Title: Large ribosomal subunit protein bL31B (rpmE2) in Pseudomonas aeruginosa

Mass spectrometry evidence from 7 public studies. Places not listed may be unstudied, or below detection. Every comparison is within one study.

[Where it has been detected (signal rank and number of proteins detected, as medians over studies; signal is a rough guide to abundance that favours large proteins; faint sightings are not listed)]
- cultured cells — rank 1400 of 3200 (6 studies, 750 to 2500)

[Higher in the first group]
- 10 µM calprotectin vs untreated, in Pseudomonas aeruginosa PA14 cells grown in metal-replete chemically defined medium: 19× (n=5)
- hydrogen peroxide (2 h) vs untreated 2 h control, in Pseudomonas aeruginosa clinical isolate LESB58 grown in cation-adjusted Mueller-Hinton broth: 4.5× (n=4)

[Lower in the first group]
- nutrient-replete growth vs 48 h nitrogen starvation, in Pseudomonas aeruginosa UCBPP-PA14 cells in MOPS minimal medium: 3.3× (n=4)